Endogenous peptides in the circumoral nerve ring of the sea cucumber Apostichopus japonicus

The circumoral nerve ring encircles the mouth of echinoderms and serves as the central hub of their nervous system, linking the radial nerve cords. Nerve ring tissue from wild-caught adult sea cucumbers was extracted in urea and passed through a 10 kDa cut-off filter so that mainly naturally occurring peptides, not intact proteins, were analysed. Spectra were matched without assuming any digestion enzyme, allowing for modifications typical of mature neuropeptides such as C-terminal amidation and pyroglutamate. Each row is the protein or precursor from which the detected peptides derive.

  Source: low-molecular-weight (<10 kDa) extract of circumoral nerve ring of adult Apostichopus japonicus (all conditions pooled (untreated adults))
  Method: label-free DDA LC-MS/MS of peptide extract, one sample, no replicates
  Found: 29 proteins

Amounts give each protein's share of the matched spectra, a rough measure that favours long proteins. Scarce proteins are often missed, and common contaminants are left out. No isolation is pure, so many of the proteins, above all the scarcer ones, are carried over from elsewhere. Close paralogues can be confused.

Putative muscle-specific protein 20 (BSL78_29273): 15%; Uncharacterized protein (BSL78_21803): 14%; SWYG-2 (A0A2U8RM91): 4.3%; Uncharacterized protein (BSL78_17073): 3.9%; Putative myosin regulatory light chain 12A (BSL78_07616): 3.4%; Histone H2B (BSL78_11955): 3.4%; Putative matrix metalloproteinase-19-like (BSL78_12462): 3%; Uncharacterized protein (BSL78_14002): 2.6%; GN-19 (A0A2U8RM90): 2.6%; Uncharacterized protein (BSL78_04886): 2.1%; 60S ribosomal protein L36 (BSL78_17410): 2.1%; non-specific serine/threonine protein kinase (BSL78_00184): 2.1%; Ankyrin-2 (BSL78_12102): 1.7%; Uncharacterized protein (BSL78_15781): 1.7%; Np8 (A0A2Z4C087): 1.7%; GnRH-like tetrapeptide (BSL78_08197): 1.7%; Malate dehydrogenase (BSL78_06162): 1.7%; Putative nucleolin (BSL78_13674): 1.7%; Neuroendocrine protein 7B2 (BSL78_24037): 1.7%; Pigment-dispersing factor-like 2 (BSL78_30313): 1.7%; Putative myosin heavy chain, striated muscle isoform X5 (BSL78_22636): 1.7%; Uncharacterized protein (BSL78_00530): 1.7%; Extracellular matrix protein 3 (BSL78_15975): 1.3%; Putative titin-like (BSL78_02120): 1.3%; SALMF-like (A0A6B7FPK2): 1.3%.
Protein disulfide-isomerase (BSL78_09169): 1.3%; Putative filamin-B (BSL78_29146): 1.3%; Myomodulin neuropeptides 1 (BSL78_20654): 1.3%; Sorting nexin-3 (BSL78_09988): 1.3%.

Several neuropeptide precursors are represented, including SWYG-type, GN-19, GnRH-like, pigment-dispersing factor-like, SALMFamide-like and myomodulin-like precursors and Np8. Neuroendocrine protein 7B2, a chaperone of the prohormone convertase that processes many neuropeptide precursors, is also detected. Fragments of muscle and housekeeping proteins such as myosin chains and histone H2B also appear. A muscle protein, muscle-specific protein 20, ranks highest, above every neuropeptide precursor, so the dissected tissue likely includes adjoining muscle. Some of these fragments may also come from protein breakdown. The values are shares of identified spectra, so the ranking reflects counts of endogenous peptides rather than protein amounts.